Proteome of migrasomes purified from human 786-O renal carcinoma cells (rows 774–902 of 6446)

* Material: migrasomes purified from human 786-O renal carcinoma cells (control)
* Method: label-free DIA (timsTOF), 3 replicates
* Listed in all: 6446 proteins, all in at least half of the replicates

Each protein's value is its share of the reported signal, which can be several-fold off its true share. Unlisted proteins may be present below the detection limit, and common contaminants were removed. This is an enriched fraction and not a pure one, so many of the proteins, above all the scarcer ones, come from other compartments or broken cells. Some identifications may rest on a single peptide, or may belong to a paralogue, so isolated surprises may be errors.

{"rank": 774, "symbol": "PRKCI", "abundance (ppm)": 300, "detected_in": "3/3", "usual_location": "cytoplasm and membrane"}
{"rank": 775, "symbol": "HNRNPD", "abundance (ppm)": 300, "detected_in": "3/3", "usual_location": "nucleus and cytoplasm"}
{"rank": 776, "symbol": "VAT1", "abundance (ppm)": 300, "detected_in": "3/3", "usual_location": "cytoplasm and mitochondrion"}
{"rank": 777, "symbol": "SERINC1", "abundance (ppm)": 300, "detected_in": "3/3", "usual_location": "endoplasmic reticulum"}
{"rank": 778, "symbol": "COX5A", "abundance (ppm)": 300, "detected_in": "3/3", "usual_location": "mitochondrion"}
{"rank": 779, "symbol": "PLGRKT", "abundance (ppm)": 300, "detected_in": "3/3", "usual_location": "cell membrane"}
{"rank": 780, "symbol": "ZYX", "abundance (ppm)": 300, "detected_in": "3/3", "usual_location": "cytoplasm and cytoskeleton"}
{"rank": 781, "symbol": "YBX1", "abundance (ppm)": 300, "detected_in": "3/3", "usual_location": "cytoplasm and nucleus"}
{"rank": 782, "symbol": "TIMM10", "abundance (ppm)": 290, "detected_in": "3/3", "usual_location": "mitochondrion"}
{"rank": 783, "symbol": "IPO5", "abundance (ppm)": 290, "detected_in": "3/3", "usual_location": "cytoplasm and nucleus"}
{"rank": 784, "symbol": "FASTKD2", "abundance (ppm)": 290, "detected_in": "3/3", "usual_location": "mitochondrion"}
{"rank": 785, "symbol": "SEC23A", "abundance (ppm)": 290, "detected_in": "3/3", "usual_location": "cytoplasmic vesicle and copii-coated vesicle membrane"}
{"rank": 786, "symbol": "NDRG1", "abundance (ppm)": 290, "detected_in": "3/3", "usual_location": "cytoplasm and cytosol"}
{"rank": 787, "symbol": "TNPO1", "abundance (ppm)": 290, "detected_in": "3/3", "usual_location": "cytoplasm and nucleus"}
{"rank": 788, "symbol": "MTHFD1L", "abundance (ppm)": 290, "detected_in": "3/3", "usual_location": "mitochondrion"}
{"rank": 789, "symbol": "FADS2", "abundance (ppm)": 290, "detected_in": "3/3", "usual_location": "endoplasmic reticulum"}
{"rank": 790, "symbol": "TMEM43", "abundance (ppm)": 290, "detected_in": "3/3", "usual_location": "endoplasmic reticulum and nucleus"}
{"rank": 791, "symbol": "RPL5", "abundance (ppm)": 290, "detected_in": "3/3", "usual_location": "cytoplasm and nucleus"}
{"rank": 792, "symbol": "EPB41L5", "abundance (ppm)": 290, "detected_in": "3/3", "usual_location": "cytoplasm and cell junction"}
{"rank": 793, "symbol": "ANXA7", "abundance (ppm)": 290, "detected_in": "3/3", "usual_location": ""}
{"rank": 794, "symbol": "SPNS1", "abundance (ppm)": 290, "detected_in": "3/3", "usual_location": "lysosome and mitochondrion"}
{"rank": 795, "symbol": "DBI", "abundance (ppm)": 290, "detected_in": "3/3", "usual_location": "endoplasmic reticulum and Golgi"}
{"rank": 796, "symbol": "RPS8", "abundance (ppm)": 290, "detected_in": "3/3", "usual_location": "cytoplasm and membrane"}
{"rank": 797, "symbol": "QPRT", "abundance (ppm)": 290, "detected_in": "3/3", "usual_location": ""}
{"rank": 798, "symbol": "ROR1", "abundance (ppm)": 290, "detected_in": "3/3", "usual_location": "membrane and cell projection"}
{"rank": 799, "symbol": "GALNT2", "abundance (ppm)": 290, "detected_in": "3/3", "usual_location": "Golgi and secreted"}
{"rank": 800, "symbol": "COL7A1", "abundance (ppm)": 280, "detected_in": "3/3", "usual_location": "secreted and extracellular space"}
{"rank": 801, "symbol": "IDH3G", "abundance (ppm)": 280, "detected_in": "3/3", "usual_location": "mitochondrion"}
{"rank": 802, "symbol": "CHID1", "abundance (ppm)": 280, "detected_in": "3/3", "usual_location": "secreted and lysosome"}
{"rank": 803, "symbol": "MINPP1", "abundance (ppm)": 280, "detected_in": "3/3", "usual_location": "endoplasmic reticulum and secreted"}
{"rank": 804, "symbol": "TM9SF2", "abundance (ppm)": 280, "detected_in": "3/3", "usual_location": "endosome membrane and Golgi"}
{"rank": 805, "symbol": "WARS1", "abundance (ppm)": 280, "detected_in": "3/3", "usual_location": "cytoplasm"}
{"rank": 806, "symbol": "UQCC1", "abundance (ppm)": 280, "detected_in": "3/3", "usual_location": "mitochondrion and cytoplasmic vesicle"}
{"rank": 807, "symbol": "CD2AP", "abundance (ppm)": 280, "detected_in": "3/3", "usual_location": "cytoplasm and cytoskeleton"}
{"rank": 808, "symbol": "SURF1", "abundance (ppm)": 280, "detected_in": "3/3", "usual_location": "mitochondrion"}
{"rank": 809, "symbol": "ACADVL", "abundance (ppm)": 280, "detected_in": "3/3", "usual_location": "mitochondrion"}
{"rank": 810, "symbol": "ARHGEF1", "abundance (ppm)": 280, "detected_in": "3/3", "usual_location": "cytoplasm and membrane"}
{"rank": 811, "symbol": "EMC2", "abundance (ppm)": 280, "detected_in": "3/3", "usual_location": "endoplasmic reticulum"}
{"rank": 812, "symbol": "EPHB2", "abundance (ppm)": 280, "detected_in": "3/3", "usual_location": "cell membrane and cell projection"}
{"rank": 813, "symbol": "CNN2", "abundance (ppm)": 280, "detected_in": "3/3", "usual_location": ""}
{"rank": 814, "symbol": "RRAS", "abundance (ppm)": 280, "detected_in": "3/3", "usual_location": "cell membrane"}
{"rank": 815, "symbol": "MRPS25", "abundance (ppm)": 280, "detected_in": "3/3", "usual_location": "mitochondrion"}
{"rank": 816, "symbol": "PPP1CC", "abundance (ppm)": 280, "detected_in": "3/3", "usual_location": "cytoplasm and nucleus"}
{"rank": 817, "symbol": "ANXA4", "abundance (ppm)": 280, "detected_in": "3/3", "usual_location": "zymogen granule membrane"}
{"rank": 818, "symbol": "NDUFS3", "abundance (ppm)": 280, "detected_in": "3/3", "usual_location": "mitochondrion"}
{"rank": 819, "symbol": "TUBA4A", "abundance (ppm)": 280, "detected_in": "3/3", "usual_location": "cytoplasm and cytoskeleton"}
{"rank": 820, "symbol": "PDLIM1", "abundance (ppm)": 280, "detected_in": "3/3", "usual_location": "cytoplasm and cytoskeleton"}
{"rank": 821, "symbol": "BAG2", "abundance (ppm)": 280, "detected_in": "3/3", "usual_location": ""}
{"rank": 822, "symbol": "TMED4", "abundance (ppm)": 280, "detected_in": "3/3", "usual_location": "endoplasmic reticulum"}
{"rank": 823, "symbol": "RAB1C", "abundance (ppm)": 280, "detected_in": "2/3", "usual_location": "membrane and cytoplasm"}
{"rank": 824, "symbol": "AFG3L2", "abundance (ppm)": 280, "detected_in": "3/3", "usual_location": "mitochondrion"}
{"rank": 825, "symbol": "ALDH9A1", "abundance (ppm)": 280, "detected_in": "3/3", "usual_location": "cytoplasm and cytosol"}
{"rank": 826, "symbol": "CDK5RAP1", "abundance (ppm)": 280, "detected_in": "3/3", "usual_location": "mitochondrion"}
{"rank": 827, "symbol": "PROS1", "abundance (ppm)": 280, "detected_in": "3/3", "usual_location": "secreted"}
{"rank": 828, "symbol": "HNRNPA1L2", "abundance (ppm)": 280, "detected_in": "3/3", "usual_location": "nucleus and cytoplasm"}
{"rank": 829, "symbol": "ROMO1", "abundance (ppm)": 280, "detected_in": "3/3", "usual_location": "mitochondrion"}
{"rank": 830, "symbol": "CPNE1", "abundance (ppm)": 280, "detected_in": "3/3", "usual_location": "nucleus and cytoplasm"}
{"rank": 831, "symbol": "HARS2", "abundance (ppm)": 280, "detected_in": "3/3", "usual_location": "mitochondrion"}
{"rank": 832, "symbol": "LACTB2", "abundance (ppm)": 280, "detected_in": "3/3", "usual_location": "mitochondrion"}
{"rank": 833, "symbol": "CLPX", "abundance (ppm)": 280, "detected_in": "3/3", "usual_location": "mitochondrion"}
{"rank": 834, "symbol": "KGD4", "abundance (ppm)": 280, "detected_in": "3/3", "usual_location": "mitochondrion"}
{"rank": 835, "symbol": "NANS", "abundance (ppm)": 270, "detected_in": "3/3", "usual_location": ""}
{"rank": 836, "symbol": "MRPL28", "abundance (ppm)": 270, "detected_in": "3/3", "usual_location": "mitochondrion"}
{"rank": 837, "symbol": "LCLAT1", "abundance (ppm)": 270, "detected_in": "3/3", "usual_location": "endoplasmic reticulum"}
{"rank": 838, "symbol": "COPB2", "abundance (ppm)": 270, "detected_in": "3/3", "usual_location": "cytoplasm and cytosol"}
{"rank": 839, "symbol": "GARS1", "abundance (ppm)": 270, "detected_in": "3/3", "usual_location": "cytoplasm and cell projection"}
{"rank": 840, "symbol": "CALD1", "abundance (ppm)": 270, "detected_in": "3/3", "usual_location": "cytoplasm and cytoskeleton"}
{"rank": 841, "symbol": "NOA1", "abundance (ppm)": 270, "detected_in": "3/3", "usual_location": "mitochondrion"}
{"rank": 842, "symbol": "SLC16A3", "abundance (ppm)": 270, "detected_in": "3/3", "usual_location": "cell membrane and basolateral cell membrane"}
{"rank": 843, "symbol": "COQ5", "abundance (ppm)": 270, "detected_in": "3/3", "usual_location": "mitochondrion"}
{"rank": 844, "symbol": "COQ7", "abundance (ppm)": 270, "detected_in": "3/3", "usual_location": "mitochondrion and nucleus"}
{"rank": 845, "symbol": "KPNA4", "abundance (ppm)": 270, "detected_in": "3/3", "usual_location": "cytoplasm and nucleus"}
{"rank": 846, "symbol": "TMEM30A", "abundance (ppm)": 270, "detected_in": "3/3", "usual_location": "membrane and cell membrane"}
{"rank": 847, "symbol": "TMED7", "abundance (ppm)": 270, "detected_in": "3/3", "usual_location": "endoplasmic reticulum and Golgi"}
{"rank": 848, "symbol": "ISOC2", "abundance (ppm)": 270, "detected_in": "3/3", "usual_location": "cytoplasm and nucleus"}
{"rank": 849, "symbol": "UQCRC1", "abundance (ppm)": 270, "detected_in": "3/3", "usual_location": "mitochondrion"}
{"rank": 850, "symbol": "COX6A1", "abundance (ppm)": 270, "detected_in": "3/3", "usual_location": "mitochondrion"}
{"rank": 851, "symbol": "PTDSS1", "abundance (ppm)": 270, "detected_in": "3/3", "usual_location": "endoplasmic reticulum"}
{"rank": 852, "symbol": "FPGS", "abundance (ppm)": 270, "detected_in": "3/3", "usual_location": "mitochondrion and cytoplasm"}
{"rank": 853, "symbol": "MFSD10", "abundance (ppm)": 270, "detected_in": "3/3", "usual_location": "nucleus and cell membrane"}
{"rank": 854, "symbol": "ATAD3A", "abundance (ppm)": 270, "detected_in": "3/3", "usual_location": "mitochondrion"}
{"rank": 855, "symbol": "DHCR7", "abundance (ppm)": 270, "detected_in": "3/3", "usual_location": "endoplasmic reticulum"}
{"rank": 856, "symbol": "GALNT7", "abundance (ppm)": 270, "detected_in": "3/3", "usual_location": "Golgi"}
{"rank": 857, "symbol": "MRPL13", "abundance (ppm)": 270, "detected_in": "3/3", "usual_location": "mitochondrion"}
{"rank": 858, "symbol": "PIGS", "abundance (ppm)": 270, "detected_in": "3/3", "usual_location": "endoplasmic reticulum"}
{"rank": 859, "symbol": "CSE1L", "abundance (ppm)": 270, "detected_in": "3/3", "usual_location": "cytoplasm and nucleus"}
{"rank": 860, "symbol": "PSMD5", "abundance (ppm)": 270, "detected_in": "3/3", "usual_location": ""}
{"rank": 861, "symbol": "NARS2", "abundance (ppm)": 270, "detected_in": "3/3", "usual_location": "mitochondrion"}
{"rank": 862, "symbol": "MRPL10", "abundance (ppm)": 270, "detected_in": "3/3", "usual_location": "mitochondrion"}
{"rank": 863, "symbol": "RAB13", "abundance (ppm)": 270, "detected_in": "3/3", "usual_location": "cell membrane and cytoplasmic vesicle membrane"}
{"rank": 864, "symbol": "HNRNPA3", "abundance (ppm)": 270, "detected_in": "3/3", "usual_location": "nucleus"}
{"rank": 865, "symbol": "DEGS1", "abundance (ppm)": 270, "detected_in": "3/3", "usual_location": "mitochondrion and endoplasmic reticulum"}
{"rank": 866, "symbol": "MAP4", "abundance (ppm)": 260, "detected_in": "3/3", "usual_location": "cytoplasm and cytoskeleton"}
{"rank": 867, "symbol": "RPL7", "abundance (ppm)": 260, "detected_in": "3/3", "usual_location": "cytoplasm"}
{"rank": 868, "symbol": "TXNDC12", "abundance (ppm)": 260, "detected_in": "3/3", "usual_location": "endoplasmic reticulum"}
{"rank": 869, "symbol": "ATP13A1", "abundance (ppm)": 260, "detected_in": "3/3", "usual_location": "endoplasmic reticulum"}
{"rank": 870, "symbol": "DNAJA3", "abundance (ppm)": 260, "detected_in": "3/3", "usual_location": "mitochondrion and cytoplasm"}
{"rank": 871, "symbol": "LMNB2", "abundance (ppm)": 260, "detected_in": "3/3", "usual_location": "nucleus"}
{"rank": 872, "symbol": "CCDC51", "abundance (ppm)": 260, "detected_in": "3/3", "usual_location": "mitochondrion"}
{"rank": 873, "symbol": "BAIAP2", "abundance (ppm)": 260, "detected_in": "3/3", "usual_location": "cytoplasm and membrane"}
{"rank": 874, "symbol": "DHX30", "abundance (ppm)": 260, "detected_in": "3/3", "usual_location": "cytoplasm and mitochondrion"}
{"rank": 875, "symbol": "ITGA2B", "abundance (ppm)": 260, "detected_in": "3/3", "usual_location": "membrane"}
{"rank": 876, "symbol": "VPS29", "abundance (ppm)": 260, "detected_in": "3/3", "usual_location": "cytoplasm and membrane"}
{"rank": 877, "symbol": "CDK6", "abundance (ppm)": 260, "detected_in": "3/3", "usual_location": "cytoplasm and nucleus"}
{"rank": 878, "symbol": "CCDC47", "abundance (ppm)": 260, "detected_in": "3/3", "usual_location": "endoplasmic reticulum and rough endoplasmic reticulum membrane"}
{"rank": 879, "symbol": "DCTN2", "abundance (ppm)": 260, "detected_in": "3/3", "usual_location": "cytoplasm and cytoskeleton"}
{"rank": 880, "symbol": "PRKDC", "abundance (ppm)": 260, "detected_in": "3/3", "usual_location": "nucleus and nucleolus"}
{"rank": 881, "symbol": "CDC37", "abundance (ppm)": 260, "detected_in": "3/3", "usual_location": "cytoplasm"}
{"rank": 882, "symbol": "SFXN3", "abundance (ppm)": 260, "detected_in": "3/3", "usual_location": "mitochondrion"}
{"rank": 883, "symbol": "HKDC1", "abundance (ppm)": 260, "detected_in": "3/3", "usual_location": "cytoplasm and mitochondrion"}
{"rank": 884, "symbol": "ITGA5", "abundance (ppm)": 260, "detected_in": "3/3", "usual_location": "cell membrane and cell junction"}
{"rank": 885, "symbol": "STXBP3", "abundance (ppm)": 260, "detected_in": "3/3", "usual_location": "cytoplasm and cytosol"}
{"rank": 886, "symbol": "AMPD2", "abundance (ppm)": 260, "detected_in": "3/3", "usual_location": ""}
{"rank": 887, "symbol": "SLC25A1", "abundance (ppm)": 260, "detected_in": "3/3", "usual_location": "mitochondrion"}
{"rank": 888, "symbol": "MAPK1IP1L", "abundance (ppm)": 260, "detected_in": "3/3", "usual_location": ""}
{"rank": 889, "symbol": "SMC2", "abundance (ppm)": 260, "detected_in": "3/3", "usual_location": "nucleus and cytoplasm"}
{"rank": 890, "symbol": "F3", "abundance (ppm)": 260, "detected_in": "3/3", "usual_location": "membrane and secreted"}
{"rank": 891, "symbol": "RFTN1", "abundance (ppm)": 260, "detected_in": "3/3", "usual_location": "cell membrane and cytoplasm"}
{"rank": 892, "symbol": "AIFM1", "abundance (ppm)": 260, "detected_in": "3/3", "usual_location": "mitochondrion and cytoplasm"}
{"rank": 893, "symbol": "STUB1", "abundance (ppm)": 260, "detected_in": "3/3", "usual_location": "cytoplasm and nucleus"}
{"rank": 894, "symbol": "SPTAN1", "abundance (ppm)": 250, "detected_in": "3/3", "usual_location": "cytoplasm and cytoskeleton"}
{"rank": 895, "symbol": "RUVBL2", "abundance (ppm)": 250, "detected_in": "3/3", "usual_location": "nucleus and nucleoplasm"}
{"rank": 896, "symbol": "ANXA3", "abundance (ppm)": 250, "detected_in": "3/3", "usual_location": ""}
{"rank": 897, "symbol": "TGFB1I1", "abundance (ppm)": 250, "detected_in": "3/3", "usual_location": "cell junction and focal adhesion"}
{"rank": 898, "symbol": "BST2", "abundance (ppm)": 250, "detected_in": "3/3", "usual_location": "Golgi and cell membrane"}
{"rank": 899, "symbol": "KIAA2013", "abundance (ppm)": 250, "detected_in": "3/3", "usual_location": "membrane"}
{"rank": 900, "symbol": "APOL2", "abundance (ppm)": 250, "detected_in": "3/3", "usual_location": "cytoplasm"}
{"rank": 901, "symbol": "APOO", "abundance (ppm)": 250, "detected_in": "3/3", "usual_location": "mitochondrion and secreted"}
{"rank": 902, "symbol": "EDIL3", "abundance (ppm)": 250, "detected_in": "3/3", "usual_location": "secreted"}